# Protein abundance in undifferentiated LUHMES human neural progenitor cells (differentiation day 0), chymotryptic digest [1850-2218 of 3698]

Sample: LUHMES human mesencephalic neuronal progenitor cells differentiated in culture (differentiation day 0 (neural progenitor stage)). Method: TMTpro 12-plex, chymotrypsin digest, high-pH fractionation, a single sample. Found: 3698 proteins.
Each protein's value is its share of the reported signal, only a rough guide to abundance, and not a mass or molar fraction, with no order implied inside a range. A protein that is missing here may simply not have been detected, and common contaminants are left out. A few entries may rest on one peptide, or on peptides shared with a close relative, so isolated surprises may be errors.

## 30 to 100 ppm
gene_name	protein_name
AAAS	Aladin
ACADVL	Very long-chain specific acyl-CoA dehydrogenase, mitochondrial
ADAM10	Disintegrin and metalloproteinase domain-containing protein 10
ADGRB3	Adhesion G protein-coupled receptor B3
AGPAT4	1-acyl-sn-glycerol-3-phosphate acyltransferase delta
AK1	Adenylate kinase isoenzyme 1
ANKAR	Ankyrin and armadillo repeat-containing protein
ANKRD28	Serine/threonine-protein phosphatase 6 regulatory ankyrin repeat subunit A
AP2M1	AP-2 complex subunit mu
APOO	MICOS complex subunit MIC26
APP	Amyloid-beta precursor protein
ARF5	ADP-ribosylation factor 5
ARL1	ADP-ribosylation factor-like protein 1
ARL2	ADP-ribosylation factor-like protein 2
ARL8B	ADP-ribosylation factor-like protein 8B
ARLN	Sarcoplasmic/endoplasmic reticulum calcium ATPase regulator ARLN
ARPC4	Actin-related protein 2/3 complex subunit 4
ASPH	Aspartyl/asparaginyl beta-hydroxylase
ATAT1	Alpha-tubulin N-acetyltransferase 1
ATF1	Cyclic AMP-dependent transcription factor ATF-1
ATP2A1	Sarcoplasmic/endoplasmic reticulum calcium ATPase 1
ATP5MK	ATP synthase F(0) complex subunit k, mitochondrial
ATP6V0A1	V-type proton ATPase 116 kDa subunit a 1
ATP6V1D	V-type proton ATPase subunit D
BCL2L1	Bcl-2-like protein 1
BCL7C	B-cell CLL/lymphoma 7 protein family member C
BDH2	Dehydrogenase/reductase SDR family member 6
BTAF1	TATA-binding protein-associated factor 172
CASK	Peripheral plasma membrane protein CASK
CBR1	Carbonyl reductase [NADPH] 1
CCDC50	Coiled-coil domain-containing protein 50
CCDC51	Mitochondrial potassium channel
CCDC59	Thyroid transcription factor 1-associated protein 26
CCDC6	Coiled-coil domain-containing protein 6
CCDC86	Coiled-coil domain-containing protein 86
CCS	Copper chaperone for superoxide dismutase
CD63	CD63 antigen
CDH2	Cadherin-2
CFDP1	Craniofacial development protein 1
CGGBP1	CGG triplet repeat-binding protein 1
CHD7	Chromodomain-helicase-DNA-binding protein 7
CHIT1	Chitotriosidase-1
CHMP4B	Charged multivesicular body protein 4b
CHP1	Calcineurin B homologous protein 1
CKAP2	Cytoskeleton-associated protein 2
CKS1B	Cyclin-dependent kinases regulatory subunit 1
CLASP1	CLIP-associating protein 1
CLPTM1L	Lipid scramblase CLPTM1L
CMSS1	Protein CMSS1
CNBP	CCHC-type zinc finger nucleic acid binding protein
CNOT2	CCR4-NOT transcription complex subunit 2
CNOT9	CCR4-NOT transcription complex subunit 9
CNP	2',3'-cyclic-nucleotide 3'-phosphodiesterase
CNPY3	Protein canopy homolog 3
COA3	Cytochrome c oxidase assembly factor 3 homolog, mitochondrial
COLGALT1	Procollagen galactosyltransferase 1
COMMD3	COMM domain-containing protein 3
COPS9	COP9 signalosome complex subunit 9
COQ5	2-methoxy-6-polyprenyl-1,4-benzoquinol methylase, mitochondrial
CORO2B	Coronin-2B
CP	Ceruloplasmin
CPOX	Oxygen-dependent coproporphyrinogen-III oxidase, mitochondrial
CPSF2	Cleavage and polyadenylation specificity factor subunit 2
CPSF7	Cleavage and polyadenylation specificity factor subunit 7
CRNKL1	Crooked neck-like protein 1
CRYZ	Quinone oxidoreductase
CSTF3	Cleavage stimulation factor subunit 3
CTR9	RNA polymerase-associated protein CTR9 homolog
CTSB	Cathepsin B
CUL5	Cullin-5
CXADR	Coxsackievirus and adenovirus receptor
CZIB	CXXC motif containing zinc binding protein
DARS2	Aspartate--tRNA ligase, mitochondrial
DCAF13	DDB1- and CUL4-associated factor 13
DCAF7	DDB1- and CUL4-associated factor 7
DCUN1D1	DCN1-like protein 1
DCUN1D5	DCN1-like protein 5
DDAH1	N(G),N(G)-dimethylarginine dimethylaminohydrolase 1
DDI2	Protein DDI1 homolog 2
DDX19A	ATP-dependent RNA helicase DDX19A
DDX27	Probable ATP-dependent RNA helicase DDX27
DDX56	Probable ATP-dependent RNA helicase DDX56
DHPS	Deoxyhypusine synthase
DHX37	Probable ATP-dependent RNA helicase DHX37
DICER1	Endoribonuclease Dicer
DIDO1	Death-inducer obliterator 1
DIMT1	Dimethyladenosine transferase
DNAJC5	DnaJ homolog subfamily C member 5
DNM1	Dynamin-1
DPH5	Diphthine methyl ester synthase
DPP9	Dipeptidyl peptidase 9
DSG2	Desmoglein-2
DST	Dystonin
EBP	3-beta-hydroxysteroid-Delta(8),Delta(7)-isomerase
ECHDC1	Ethylmalonyl-CoA decarboxylase
EFCAB6	EF-hand calcium-binding domain-containing protein 6
EMC3	ER membrane protein complex subunit 3
EPB41L2	Band 4.1-like protein 2
EPHB2	Ephrin type-B receptor 2
ERI3	ERI1 exoribonuclease 3
FAHD1	Oxaloacetate tautomerase FAHD1, mitochondrial
FAM3C	Protein FAM3C
FOXK1	Forkhead box protein K1
FRG1	Protein FRG1
FTL	Ferritin light chain
FYN	Tyrosine-protein kinase Fyn
G6PC3	Glucose-6-phosphatase 3
GAPVD1	GTPase-activating protein and VPS9 domain-containing protein 1
GBE1	1,4-alpha-glucan-branching enzyme
GEMIN4	Gem-associated protein 4
GFM2	Ribosome-releasing factor 2, mitochondrial
GID8	Glucose-induced degradation protein 8 homolog
GIT1	ARF GTPase-activating protein GIT1
GLB1	Beta-galactosidase
GLRX	Glutaredoxin-1
GLUD2	Glutamate dehydrogenase 2, mitochondrial
GLYR1	Cytokine-like nuclear factor N-PAC
GMFB	Glia maturation factor beta
GMPPB	Mannose-1-phosphate guanylyltransferase catalytic subunit beta
GNA11	Guanine nucleotide-binding protein subunit alpha-11
GNAQ	Guanine nucleotide-binding protein G(q) subunit alpha
GOLIM4	Golgi integral membrane protein 4
GPAA1	GPI-anchor transamidase component GPAA1
GPSM1	G-protein-signaling modulator 1
GSTO1	Glutathione S-transferase omega-1
GTPBP1	GTP-binding protein 1
GUK1	Guanylate kinase
GYG1	Glycogenin-1
H2AZ2	Histone H2A.V
H3C1	Histone H3.1
HDGFL2	Hepatoma-derived growth factor-related protein 2
HDHD2	Haloacid dehalogenase-like hydrolase domain-containing protein 2
HEXIM1	Protein HEXIM1
HK3	Hexokinase-3
HMOX2	Heme oxygenase 2
HOMER3	Homer protein homolog 3
HPRT1	Hypoxanthine-guanine phosphoribosyltransferase
HSD17B4	Peroxisomal multifunctional enzyme type 2
HSDL2	Hydroxysteroid dehydrogenase-like protein 2
HTRA2	Serine protease HTRA2, mitochondrial
IGF2BP2	Insulin-like growth factor 2 mRNA-binding protein 2
IPO11	Importin-11
IRF2BP2	Interferon regulatory factor 2-binding protein 2
ISCU	Iron-sulfur cluster assembly enzyme ISCU
ISOC1	Isochorismatase domain-containing protein 1
ISOC2	Isochorismatase domain-containing protein 2
ISY1	Pre-mRNA-splicing factor ISY1 homolog
ITFG1	T-cell immunomodulatory protein
IWS1	Protein IWS1 homolog
JMJD6	Bifunctional arginine demethylase and lysyl-hydroxylase JMJD6
KCTD17	BTB/POZ domain-containing protein KCTD17
KDELR2	ER lumen protein-retaining receptor 2
KIF26B	Kinesin-like protein KIF26B
KIF2A	Kinesin-like protein KIF2A
KIF2C	Kinesin-like protein KIF2C
KIF3B	Kinesin-like protein KIF3B
KPNA4	Importin subunit alpha-3
LAMTOR3	Ragulator complex protein LAMTOR3
LANCL2	LanC-like protein 2
LDB1	LIM domain-binding protein 1
LRBA	Lipopolysaccharide-responsive and beige-like anchor protein
LSM5	U6 snRNA-associated Sm-like protein LSm5
LY6E	Lymphocyte antigen 6E
LYPLA1	Acyl-protein thioesterase 1
LYRM7	Complex III assembly factor LYRM7
LZIC	Protein LZIC
M6PR	Cation-dependent mannose-6-phosphate receptor
MAP2K2	Dual specificity mitogen-activated protein kinase kinase 2
MAP2K4	Dual specificity mitogen-activated protein kinase kinase 4
MAPK1IP1L	MAPK-interacting and spindle-stabilizing protein-like
MAPRE2	Microtubule-associated protein RP/EB family member 2
MBD3	Methyl-CpG-binding domain protein 3
MCTS1	Malignant T-cell-amplified sequence 1
MEAF6	Chromatin modification-related protein MEAF6
MELTF	Melanotransferrin
MEPCE	7SK snRNA methylphosphate capping enzyme
MFAP1	Microfibrillar-associated protein 1
MIA3	Transport and Golgi organization protein 1 homolog
MICOS10	MICOS complex subunit MIC10
MIS18A	Protein Mis18-alpha
MIX23	Protein MIX23
MMS19	MMS19 nucleotide excision repair protein homolog
MOB4	MOB-like protein phocein
MORC2	ATPase MORC2
MORC3	MORC family CW-type zinc finger protein 3
MRM3	rRNA methyltransferase 3, mitochondrial
MRPL13	Large ribosomal subunit protein uL13m
MRPL17	Large ribosomal subunit protein bL17m
MRPL18	Large ribosomal subunit protein uL18m
MRPL3	Large ribosomal subunit protein uL3m
MRPL40	Large ribosomal subunit protein mL40
MRPL46	Large ribosomal subunit protein mL46
MRPS12	Small ribosomal subunit protein uS12m
MRPS15	Small ribosomal subunit protein uS15m
MRPS18A	Large ribosomal subunit protein mL66
MRPS18B	Small ribosomal subunit protein mS40
MRPS23	Small ribosomal subunit protein mS23
MRPS7	Small ribosomal subunit protein uS7m
MRTO4	mRNA turnover protein 4 homolog
MSMO1	Methylsterol monooxygenase 1
MT-ND1	NADH-ubiquinone oxidoreductase chain 1
MTPAP	Poly(A) RNA polymerase, mitochondrial
MTX1	Metaxin-1
MVK	Mevalonate kinase
MYL4	Myosin light chain 4
NABP2	SOSS complex subunit B1
NADK2	NAD kinase 2, mitochondrial
NAXE	NAD(P)H-hydrate epimerase
NCSTN	Nicastrin
NDC1	Nucleoporin NDC1
NDRG1	Protein NDRG1
NDUFA2	NADH dehydrogenase [ubiquinone] 1 alpha subcomplex subunit 2
NDUFA3	NADH dehydrogenase [ubiquinone] 1 alpha subcomplex subunit 3
NDUFA7	NADH dehydrogenase [ubiquinone] 1 alpha subcomplex subunit 7
NDUFAF3	NADH dehydrogenase [ubiquinone] 1 alpha subcomplex assembly factor 3
NDUFAF4	NADH dehydrogenase [ubiquinone] 1 alpha subcomplex assembly factor 4
NDUFB4	NADH dehydrogenase [ubiquinone] 1 beta subcomplex subunit 4
NDUFB6	NADH dehydrogenase [ubiquinone] 1 beta subcomplex subunit 6
NDUFB8	NADH dehydrogenase [ubiquinone] 1 beta subcomplex subunit 8, mitochondrial
NDUFB9	NADH dehydrogenase [ubiquinone] 1 beta subcomplex subunit 9
NDUFS4	NADH dehydrogenase [ubiquinone] iron-sulfur protein 4, mitochondrial
NDUFS7	NADH dehydrogenase [ubiquinone] iron-sulfur protein 7, mitochondrial
NEMP1	Nuclear envelope integral membrane protein 1
NENF	Neudesin
NHEJ1	Non-homologous end-joining factor 1
NIF3L1	NIF3-like protein 1
NIPSNAP2	Protein NipSnap homolog 2
NOL7	U3 small nucleolar RNA-associated protein NOL7
NRBP1	Nuclear receptor-binding protein
NT5DC1	5'-nucleotidase domain-containing protein 1
NTMT1	N-terminal Xaa-Pro-Lys N-methyltransferase 1
NUBP2	Cytosolic Fe-S cluster assembly factor NUBP2
NUFIP2	FMR1-interacting protein NUFIP2
NUP188	Nucleoporin NUP188
NUP50	Nuclear pore complex protein Nup50
NUP85	Nuclear pore complex protein Nup85
NXT1	NTF2-related export protein 1
ODAD2	Outer dynein arm-docking complex subunit 2
OGFOD1	Prolyl 3-hydroxylase OGFOD1
OXCT1	Succinyl-CoA:3-ketoacid coenzyme A transferase 1, mitochondrial
PALS2	Protein PALS2
PARN	Poly(A)-specific ribonuclease PARN
PARP16	Protein mono-ADP-ribosyltransferase PARP16
PAWR	PRKC apoptosis WT1 regulator protein
PCBP4	Poly(rC)-binding protein 4
PCCA	Propionyl-CoA carboxylase alpha chain, mitochondrial
PDAP1	28 kDa heat- and acid-stable phosphoprotein
PDS5B	Sister chromatid cohesion protein PDS5 homolog B
PDXK	Pyridoxal kinase
PELO	Protein pelota homolog
PFDN4	Prefoldin subunit 4
PFKP	ATP-dependent 6-phosphofructokinase, platelet type
PGP	Glycerol-3-phosphate phosphatase
PHPT1	14 kDa phosphohistidine phosphatase
PINX1	PIN2/TERF1-interacting telomerase inhibitor 1
PLPBP	Pyridoxal phosphate homeostasis protein
PLXNB2	Plexin-B2
POGZ	Pogo transposable element with ZNF domain
POP1	Ribonucleases P/MRP protein subunit POP1
POTEJ	POTE ankyrin domain family member J
PPIL4	Peptidyl-prolyl cis-trans isomerase-like 4
PPM1F	Protein phosphatase 1F
PPP6C	Serine/threonine-protein phosphatase 6 catalytic subunit
PPP6R3	Serine/threonine-protein phosphatase 6 regulatory subunit 3
PQBP1	Polyglutamine-binding protein 1
PREPL	Prolyl endopeptidase-like
PRKCI	Protein kinase C iota type
PRPF4	U4/U6 small nuclear ribonucleoprotein Prp4
PRRC2A	Protein PRRC2A
PSG9	Pregnancy-specific beta-1-glycoprotein 9
PTGES2	Prostaglandin E synthase 2
PTPN2	Tyrosine-protein phosphatase non-receptor type 2
PTPRA	Receptor-type tyrosine-protein phosphatase alpha
PUDP	Pseudouridine-5'-phosphatase
PUS1	Pseudouridylate synthase 1 homolog
PYGM	Glycogen phosphorylase, muscle form
RAB6B	Ras-related protein Rab-6B
RABGAP1	Rab GTPase-activating protein 1
RABL6	Rab-like protein 6
RAVER1	Ribonucleoprotein PTB-binding 1
RB1	Retinoblastoma-associated protein
RBFOX2	RNA binding protein fox-1 homolog 2
RBM15	RNA-binding protein 15
RBM19	Probable RNA-binding protein 19
RBMX2	RNA-binding motif protein, X-linked 2
RCL1	RNA 3'-terminal phosphate cyclase-like protein
RDH11	Retinol dehydrogenase 11
RFC4	Replication factor C subunit 4
RMDN1	Regulator of microtubule dynamics protein 1
RNF40	E3 ubiquitin-protein ligase BRE1B
RNPS1	RNA-binding protein with serine-rich domain 1
RPA3	Replication protein A 14 kDa subunit
RPF1	Ribosome production factor 1
RYR1	Ryanodine receptor 1
SACS	Sacsin
SARM1	NAD(+) hydrolase SARM1
SARS2	Serine--tRNA ligase, mitochondrial
SCAMP3	Secretory carrier-associated membrane protein 3
SCRN1	Secernin-1
SDF4	45 kDa calcium-binding protein
SEC16A	Protein transport protein Sec16A
SEC23B	Protein transport protein Sec23B
SEC23IP	SEC23-interacting protein
SEC24A	Protein transport protein Sec24A
SELENOI	Ethanolaminephosphotransferase 1
SETD7	Histone-lysine N-methyltransferase SETD7
SHPK	Sedoheptulokinase
SIRT2	NAD-dependent protein deacetylase sirtuin-2
SLC1A5	Neutral amino acid transporter B(0)
SNRPA1	U2 small nuclear ribonucleoprotein A'
SNX1	Sorting nexin-1
SNX12	Sorting nexin-12
SNX27	Sorting nexin-27
SP1	Transcription factor Sp1
SP3	Transcription factor Sp3
SPAG7	Sperm-associated antigen 7
SPAG9	C-Jun-amino-terminal kinase-interacting protein 4
SPART	Spartin
SPNS1	Protein spinster homolog 1
SPRYD4	SPRY domain-containing protein 4
SQLE	Squalene monooxygenase
SREK1	Splicing regulatory glutamine/lysine-rich protein 1
SRP14	Signal recognition particle 14 kDa protein
SRP19	Signal recognition particle 19 kDa protein
SRP54	Signal recognition particle subunit SRP54
STAG1	Cohesin subunit SA-1
STAG2	Cohesin subunit SA-2
STAU1	Double-stranded RNA-binding protein Staufen homolog 1
SVIL	Supervillin
SYMPK	Symplekin
TAB1	TGF-beta-activated kinase 1 and MAP3K7-binding protein 1
TBC1D13	TBC1 domain family member 13
TBCD	Tubulin-specific chaperone D
TBCE	Tubulin-specific chaperone E
TCF4	Transcription factor 4
TECTA	Alpha-tectorin
THOC2	THO complex subunit 2
TIMM23	Mitochondrial import inner membrane translocase subunit Tim23
TIMMDC1	Complex I assembly factor TIMMDC1, mitochondrial
TMED2	Transmembrane emp24 domain-containing protein 2
TMEM123	Porimin
TMEM205	Transmembrane protein 205
TMEM41B	Transmembrane protein 41B
TP53I11	Tumor protein p53-inducible protein 11
TPP1	Tripeptidyl-peptidase 1
TRIM36	E3 ubiquitin-protein ligase TRIM36
TSPAN3	Tetraspanin-3
TWF1	Twinfilin-1
TWF2	Twinfilin-2
TXNDC9	Thioredoxin domain-containing protein 9
UBA3	NEDD8-activating enzyme E1 catalytic subunit
UBLCP1	Ubiquitin-like domain-containing CTD phosphatase 1
UBR4	E3 ubiquitin-protein ligase UBR4
UQCR10	Cytochrome b-c1 complex subunit 9
UQCRQ	Cytochrome b-c1 complex subunit 8
USP19	Ubiquitin carboxyl-terminal hydrolase 19
UTP3	Something about silencing protein 10
VAT1	Synaptic vesicle membrane protein VAT-1 homolog
VCL	Vinculin
VPS11	Vacuolar protein sorting-associated protein 11 homolog
VPS4B	Vacuolar protein sorting-associated protein 4B
WASL	Actin nucleation-promoting factor WASL
WDR33	pre-mRNA 3' end processing protein WDR33
WDR4	tRNA (guanine-N(7)-)-methyltransferase non-catalytic subunit WDR4
WDR70	WD repeat-containing protein 70
WDR89	WD repeat-containing protein 89
WTAP	Pre-mRNA-splicing regulator WTAP
YTHDF3	YTH domain-containing family protein 3
ZNF155	Zinc finger protein 155